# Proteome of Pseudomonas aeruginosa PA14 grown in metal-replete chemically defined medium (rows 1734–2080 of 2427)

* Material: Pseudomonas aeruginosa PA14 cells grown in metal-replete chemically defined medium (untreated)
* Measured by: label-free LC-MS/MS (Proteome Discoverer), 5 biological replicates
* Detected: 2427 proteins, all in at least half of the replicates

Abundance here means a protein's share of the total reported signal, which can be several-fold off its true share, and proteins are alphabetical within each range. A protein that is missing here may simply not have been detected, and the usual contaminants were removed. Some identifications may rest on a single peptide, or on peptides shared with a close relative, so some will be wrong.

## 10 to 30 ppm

| gene or accession | description |
| --- | --- |
| PA14_06260 | LysR family transcriptional regulator |
| PA14_10480 | transcriptional regulator |
| PA14_19470 | malate:quinone oxidoreductase |
| PA14_21130 | outer membrane lipoprotein |
| PA14_21860 | Sel1 repeat family protein |
| PA14_45100 | hypothetical protein |
| PA14_55690 | exodeoxyribonuclease V subunit gamma |
| PA14_63310 | hypothetical protein |
| selU | tRNA 2-selenouridine synthase |

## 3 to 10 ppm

| id | name |
| --- | --- |
| argA | Amino-acid acetyltransferase |
| arnA | Bifunctional polymyxin resistance protein ArnA |
| arnB | UDP-4-amino-4-deoxy-L-arabinose--oxoglutarate aminotransferase |
| aroK | Shikimate kinase |
| betA | Oxygen-dependent choline dehydrogenase |
| betI | HTH-type transcriptional regulator BetI |
| bioF | 8-amino-7-oxononanoate synthase |
| ccmE | Cytochrome c-type biogenesis protein CcmE |
| cmk | Cytidylate kinase |
| cntM | Pseudopaline synthase |
| coaD | Phosphopantetheine adenylyltransferase |
| coaX | Type III pantothenate kinase |
| cobT | Nicotinate-nucleotide--dimethylbenzimidazole phosphoribosyltransferase |
| dapE | Succinyl-diaminopimelate desuccinylase |
| dppC | Di/tripeptide transport system permease protein DppC |
| fmt | Methionyl-tRNA formyltransferase |
| gluQ | Glutamyl-Q tRNA(Asp) synthetase |
| hemH | Ferrochelatase |
| hisI | Phosphoribosyl-AMP cyclohydrolase |
| hscB | Co-chaperone protein HscB homolog |
| kynA | Tryptophan 2,3-dioxygenase |
| lgt | Phosphatidylglycerol--prolipoprotein diacylglyceryl transferase |
| metN2 | Methionine import ATP-binding protein MetN 2 |
| mnmC | tRNA 5-methylaminomethyl-2-thiouridine biosynthesis bifunctional protein MnmC |
| msrB | Peptide methionine sulfoxide reductase MsrB |
| mtnC | Enolase-phosphatase E1 |
| nhaP2 | K(+)/H(+) antiporter NhaP2 |
| nuoK | NADH-quinone oxidoreductase subunit K |
| PA14_00650 | Cupin domain-containing protein |
| PA14_00760 | Transmembrane protein |
| PA14_00925 | OmpA-like domain-containing protein |
| PA14_00960 | Putative lipoprotein |
| PA14_01010 | Type VI secretion system contractile sheath small subunit |
| PA14_01100 |  |
| PA14_01510 | Putative plasmid stabilisation system protein |
| PA14_01550 | lipoprotein |
| PA14_01660 | guanine deaminase |
| PA14_01780 | nucleoside 2-deoxyribosyltransferase |
| PA14_02200 | chemotaxis protein methyltransferase |
| PA14_02290 | LysR family transcriptional regulator |
| PA14_02300 | 3-ketoacyl-ACP reductase |
| PA14_03163 | Antitoxin SocA-like Panacea domain-containing protein |
| PA14_03166 | Uncharacterized protein |
| PA14_04020 | DUF6436 domain-containing protein |
| PA14_04160 | transcriptional regulator |
| PA14_04380 | Histidinol-phosphatase |
| PA14_04690 | Multidrug transporter |
| PA14_05110 | Dynamin N-terminal domain-containing protein |
| PA14_05340 | twitching motility protein PilI |
| PA14_05450 | 16S ribosomal RNA methyltransferase RsmE |
| PA14_06030 | acyltransferase |
| PA14_06060 | DNA-binding response regulator CreB |
| PA14_06120 | Putative glutathione S-transferase |
| PA14_06160 | hydroxamate-type ferrisiderophore receptor |
| PA14_06170 | transmembrane sensor |
| PA14_06190 | glutathione S-transferase |
| PA14_06640 | acyl-CoA dehydrogenase |
| PA14_07210 | C-type lysozyme inhibitor domain-containing protein |
| PA14_07250 | Putative isomerase |
| PA14_07820 | histidine kinase |
| PA14_07850 | ABC transporter substrate-binding protein |
| PA14_07860 | ABC transporter ATP-binding protein |
| PA14_08340 | anthranilate synthase component II |
| PA14_08470 | Protoporphyrinogen IX oxidase |
| PA14_09195 | major facilitator transporter |
| PA14_09580 | Nitronate monooxygenase |
| PA14_10210 | oxidoreductase |
| PA14_10360 | DUF5862 domain-containing protein |
| PA14_11250 | dTDP-4-dehydrorhamnose reductase |
| PA14_11310 | ABC transporter ATP-binding protein |
| PA14_11340 | thioredoxin |
| PA14_11490 | TIGR02281 family clan AA aspartic protease |
| PA14_11900 | Peptidase C13 |
| PA14_11960 | Phosphatidic acid phosphatase type 2/haloperoxidase domain-containing protein |
| PA14_11970 | Putative 3-methyladenine DNA glycosylase |
| PA14_12840 | acetyltransferase |
| PA14_12870 | acyl-CoA thioesterase |
| PA14_13150 | transcriptional regulator |
| PA14_13350 | Immunity protein 52 domain-containing protein |
| PA14_13510 | LysR family transcriptional regulator |
| PA14_13590 | ABC transporter permease |
| PA14_13680 | short chain dehydrogenase |
| PA14_13730 | transcriptional regulator NarL |
| PA14_13740 | two-component sensor NarX |
| PA14_14170 | Putative glutathione S-transferase |
| PA14_14290 | GST N-terminal domain-containing protein |
| PA14_15680 | hypothetical protein |
| PA14_15840 | L,D-TPase catalytic domain-containing protein |
| PA14_16030 | sodium/hydrogen antiporter |
| PA14_16130 | Putative carnitine dehydratase |
| PA14_16140 | DUF2170 family protein |
| PA14_16210 | YaeQ family protein |
| PA14_16320 | peptidyl-prolyl cis-trans isomerase, FkbP-type |
| PA14_16480 | chemotaxis-specific methylesterase |
| PA14_16790 | TetR family transcriptional regulator |
| PA14_16830 | DUF4197 domain-containing protein |
| PA14_16890 | auxiliary component of ABC transporter |
| PA14_16970 | arsenate reductase |
| PA14_17110 | UDP pyrophosphate synthetase |
| PA14_17140 | membrane-associated zinc metalloprotease |
| PA14_18060 | Putative cytochrome B561 |
| PA14_18070 | periplasmic metal-binding protein |
| PA14_18410 | alginate o-acetyltransferase AlgF |
| PA14_18830 | adenylosuccinate lyase |
| PA14_18920 | electron transport complex protein RnfC |
| PA14_19030 | DUF4349 domain-containing protein |
| PA14_19620 | D-erythro-7,8-dihydroneopterin triphosphate 2'-epimerase |
| PA14_19640 | short chain dehydrogenase |
| PA14_19950 | YebG family protein |
| PA14_20080 | Putative membrane protein |
| PA14_20600 | DUF3313 domain-containing protein |
| PA14_21510 | 3-isopropylmalate dehydratase |
| PA14_21710 | Putative acetyltransferase |
| PA14_22440 | ABC transporter ATP-binding protein/permease |
| PA14_22570 | CsaA protein |
| PA14_22740 | Putative periplasmic inhibitor/zinc-resistance associated protein |
| PA14_22940 | two-component response regulator GltR |
| PA14_22960 | two-component sensor |
| PA14_23080 | 6-phosphogluconolactonase |
| PA14_23980 | secretion protein XcpP |
| PA14_24230 | Calcineurin-like phosphoesterase domain-containing protein |
| PA14_24290 | glycine betaine transmethylase |
| PA14_24370 | Alpha/beta hydrolase |
| PA14_24590 | Uncharacterized protein |
| PA14_24620 | Uncharacterized protein |
| PA14_24665 | THUMP domain-containing protein |
| PA14_24700 | DUF469 domain-containing protein |
| PA14_24760 | hypothetical protein |
| PA14_24790 | outer membrane porin |
| PA14_24960 | carbohydrate kinase |
| PA14_24990 | Lysozyme inhibitor LprI-like N-terminal domain-containing protein |
| PA14_25420 | PilZ domain-containing protein |
| PA14_25440 | lipoprotein releasing system, ATP-binding protein |
| PA14_25450 | hypothetical protein |
| PA14_25550 | UDP-N-acetylenolpyruvoylglucosamine reductase |
| PA14_25620 | Large ribosomal RNA subunit accumulation protein YceD |
| PA14_25820 | lipoprotein |
| PA14_25940 | Putative membrane protein |
| PA14_26390 | Putative iron transport system substrate-binding protein |
| PA14_27150 | ABC transporter ATP-binding protein |
| PA14_27470 | zinc carboxypeptidase |
| PA14_27550 | sensor/response regulator hybrid |
| PA14_27810 | two-component response regulator |
| PA14_28460 | DUF2789 domain-containing protein |
| PA14_28630 | hydrolase |
| PA14_28770 | Shedu protein SduA C-terminal domain-containing protein |
| PA14_28820 | Tellurite resistance protein TerB |
| PA14_28920 | chaperone |
| PA14_29120 | DUF748 domain-containing protein |
| PA14_29270 | outer membrane lipoprotein |
| PA14_30990 | Transmembrane anchor protein |
| PA14_31030 | cation efflux system protein |
| PA14_31070 | DUF3363 domain-containing protein |
| PA14_31470 | AMP-binding protein |
| PA14_32700 | transcriptional regulator |
| PA14_32720 | transmembrane sensor |
| PA14_33220 | HlyD family secretion protein |
| PA14_33290 | Bro-N domain-containing protein |
| PA14_33440 | LysR family transcriptional regulator |
| PA14_33630 | protein PvdJ |
| PA14_34460 | Putative alkylhydroperoxidase |
| PA14_34510 | hypothetical protein |
| PA14_35540 | transcriptional regulator BkdR |
| PA14_35720 | Ribbon-helix-helix protein CopG domain-containing protein |
| PA14_35830 | cointegrate resolution protein T |
| PA14_35850 | Uncharacterized protein |
| PA14_36490 | DUF2892 domain-containing protein |
| PA14_36550 | Biotin carboxylase |
| PA14_36570 | glycogen synthase |
| PA14_38260 | YjiS-like domain-containing protein |
| PA14_38380 | transcriptional regulator |
| PA14_38580 | Putative H+/gluconate symporter |
| PA14_38720 | Glycolipid-binding domain-containing protein |
| PA14_39070 | Peptidase inhibitor I78 family protein |
| PA14_39630 | MotA/TolQ/ExbB proton channel domain-containing protein |
| PA14_40070 | glutathione S-transferase |
| PA14_40080 | Uncharacterized protein |
| PA14_40110 | Secreted protein |
| PA14_40260 | Bacterial Ig domain-containing protein |
| PA14_40390 | molybdate-binding periplasmic protein precursor modA |
| PA14_40490 | hypothetical protein |
| PA14_40640 | cis/trans isomerase |
| PA14_40930 | Transmembrane protein |
| PA14_41650 | esterase |
| PA14_41830 | phosphoserine phosphatase |
| PA14_42010 | amidotransferase |
| PA14_42150 | DUF403 domain-containing protein |
| PA14_43240 | Flavin reductase like domain-containing protein |
| PA14_43530 | Putative glutathione S-transferase |
| PA14_44390 | cytochrome c oxidase subunit |
| PA14_44450 | hypothetical protein |
| PA14_44680 | chromosome segregation protein |
| PA14_45150 | transcriptional regulator |
| PA14_45300 | cytochrome C biogenesis protein CcmG |
| PA14_45310 | cytochrome C-type biogenesis protein CcmF |
| PA14_45540 | flagellar motor protein MotD |
| PA14_45770 | flagellar biosynthesis protein FliP |
| PA14_46490 | 3-oxoacyl-ACP synthase |
| PA14_46740 | YbaK/aminoacyl-tRNA synthetase-associated domain-containing protein |
| PA14_46770 | YCII-related domain-containing protein |
| PA14_47130 | DUF883 domain-containing protein |
| PA14_47210 | cytochrome o ubiquinol oxidase subunit II |
| PA14_47610 | transcriptional regulator |
| PA14_48200 | enoyl-CoA hydratase |
| PA14_48560 | Phytanoyl-CoA dioxygenase family protein |
| PA14_48700 | glutathione-regulated potassium-efflux system protein KefB |
| PA14_49350 | tRNA threonylcarbamoyladenosine dehydratase |
| PA14_49650 | hypothetical protein |
| PA14_49850 | PA1123-like domain-containing protein |
| PA14_50010 | dehydrogenase |
| PA14_50540 | leucine/isoleucine/valine transporter permease subunit |
| PA14_50610 | short chain dehydrogenase |
| PA14_50850 | Copper resistance protein D domain-containing protein |
| PA14_51090 | short-chain dehydrogenase |
| PA14_51430 |  |
| PA14_51770 | hypothetical protein |
| PA14_51920 | acylphosphatase |
| PA14_52000 | DUF2069 domain-containing protein |
| PA14_52020 | DUF2066 domain-containing protein |
| PA14_52290 | DUF306 domain-containing protein |
| PA14_52460 | Mg transporter MgtE |
| PA14_52610 | Low specificity L-threonine aldolase |
| PA14_52770 | arginine/ornithine transport protein AotM |
| PA14_53260 | Tryptophan synthase beta chain-like PALP domain-containing protein |
| PA14_53420 | glutathione peroxidase |
| PA14_53510 | hypothetical protein |
| PA14_53980 | 2-methylaconitate cis-trans isomerase PrpF |
| PA14_54220 | inhibitor of cysteine peptidase |
| PA14_54690 | hypothetical protein |
| PA14_55650 | exonuclease |
| PA14_55660 | exodeoxyribonuclease V subunit alpha |
| PA14_55670 | exodeoxyribonuclease V subunit beta |
| PA14_56030 | Putative glycosyl transferase |
| PA14_56200 | lipoprotein |
| PA14_56370 | Putative amidase/protease |
| PA14_56420 | Putative membrane protein |
| PA14_56810 | lemA-like protein |
| PA14_56880 | membrane fusion protein |
| PA14_56950 | two-component response regulator |
| PA14_57040 | Heme iron utilization protein |
| PA14_57070 | DUF481 domain-containing protein |
| PA14_57200 | glutathione S-transferase |
| PA14_57425 | penicillin-binding protein 3 |
| PA14_57690 | Z-ring associated protein G |
| PA14_57740 | GTP cyclohydrolase 1 type 2 homolog |
| PA14_57820 | BolA family transcriptional regulator |
| PA14_58000 | superoxide dismutase |
| PA14_58090 | YhdP central domain-containing protein |
| PA14_58560 | oxidoreductase |
| PA14_58650 | chemotaxis transducer |
| PA14_58660 | hypothetical protein |
| PA14_59610 | Uncharacterized protein |
| PA14_60280 | type 4 fimbrial biogenesis protein FimU |
| PA14_60870 | motility regulator |
| PA14_60970 | Cyclic diguanosine monophosphate-binding protein |
| PA14_61040 | catalase |
| PA14_61300 | chemotaxis transducer |
| PA14_61430 | Aminopeptidase |
| PA14_61670 | molybdopterin biosynthesis protein MoeB |
| PA14_61960 | Uncharacterized protein |
| PA14_62850 | dihydropteroate synthase |
| PA14_63050 | hypothetical protein |
| PA14_63150 | two-component response regulator |
| PA14_63470 | methyltransferase |
| PA14_63850 | dihydrolipoamide dehydrogenase |
| PA14_64230 | RetS (regulator of exopolysaccharide and Type III secretion) |
| PA14_64280 | branched-chain amino acid ABC transporter permease |
| PA14_64360 | hypothetical protein |
| PA14_64470 | MOSC domain-containing protein |
| PA14_64900 | ABC transporter substrate-binding protein |
| PA14_64910 | LysR family transcriptional regulator |
| PA14_65030 | Putative metalloendopeptidase-related membrane protein |
| PA14_65160 | Putative membrane protein |
| PA14_65960 | 3-deoxy-D-manno-octulosonic-acid transferase |
| PA14_66100 | Putative membrane protein |
| PA14_66140 | de-N-acetylase involved in persistence, DnpA |
| PA14_66150 | GNAT family N-acetyltransferase |
| PA14_66570 | glutamate synthase subunit alpha |
| PA14_66890 | Polyhydroxyalkanoic acid system protein |
| PA14_67030 | ABC transporter ATP-binding protein |
| PA14_67040 | ABC transporter permease |
| PA14_67420 | histidine utilization genes repressor protein |
| PA14_67440 | N-formimino-L-glutamate deiminase |
| PA14_67470 | DUF924 domain-containing protein |
| PA14_67520 | DUF3999 domain-containing protein |
| PA14_67670 | two-component sensor NtrB |
| PA14_68000 | Probable Fe(2+)-trafficking protein |
| PA14_68040 | short-chain dehydrogenase |
| PA14_68060 | ABC transporter ATP-binding protein |
| PA14_68370 | 3'(2'),5'-bisphosphate nucleotidase |
| PA14_68800 | Putative phosphate transport regulator |
| PA14_69010 | UPF0149 protein PA14_69010 |
| PA14_69580 | Uncharacterized protein |
| PA14_69590 | ABC-type amino acid transporter |
| PA14_69640 | frataxin-like protein |
| PA14_69925 | pyruvate dehydrogenase (cytochrome) |
| PA14_69970 | cytochrome c5 |
| PA14_70050 | DUF1318 domain-containing protein |
| PA14_70070 | Dicarboxylate transport domain-containing protein |
| PA14_70590 | Helicase |
| PA14_70750 | two-component response regulator PhoB |
| PA14_71450 | Lipoprotein |
| PA14_71800 | glucose-6-phosphate 1-dehydrogenase |
| PA14_71910 | glycosyltransferase WbpZ |
| PA14_71930 | glycosyltransferase WbpX |
| PA14_72010 | glycosyltransferase |
| PA14_72300 | Putative membrane protein |
| PA14_72430 | Putative hydrolase |
| PA14_72760 | beta-lactamase |
| PA14_72810 | Putative acyl-CoA thioester hydrolase |
| PA14_72870 | aminotransferase |
| PA14_72920 | Knr4/Smi1-like domain-containing protein |
| PA14_73000 | DUF1826 domain-containing protein |
| pdxB | Erythronate-4-phosphate dehydrogenase |
| pdxH | Pyridoxine/pyridoxamine 5'-phosphate oxidase |
| pyrR | Bifunctional protein PyrR |
| queA | S-adenosylmethionine:tRNA ribosyltransferase-isomerase |
| queC | 7-cyano-7-deazaguanine synthase |
| rimO | Ribosomal protein uS12 methylthiotransferase RimO |
| rlmD | 23S rRNA (uracil(1939)-C(5))-methyltransferase RlmD |
| rlmH | Ribosomal RNA large subunit methyltransferase H |
| rlpA | Endolytic peptidoglycan transglycosylase RlpA |
| rnt | Ribonuclease T |
| rsgA | Small ribosomal subunit biogenesis GTPase RsgA |
| rsmC | Ribosomal RNA small subunit methyltransferase C |
| rsmG | Ribosomal RNA small subunit methyltransferase G |
| ruvA | Holliday junction branch migration complex subunit RuvA |
| ruvC | Crossover junction endodeoxyribonuclease RuvC |
| sfsA | Sugar fermentation stimulation protein homolog |
| speD | S-adenosylmethionine decarboxylase proenzyme |
| thiE | Thiamine-phosphate synthase |
| tmk | Thymidylate kinase |
| tpbB | Diguanylate cyclase TpbB |
| trpD | Anthranilate phosphoribosyltransferase |
| ubiC | Probable chorismate pyruvate-lyase |
| xseA | Exodeoxyribonuclease 7 large subunit |
| ybeY | Endoribonuclease YbeY |
| znuC | Zinc import ATP-binding protein ZnuC |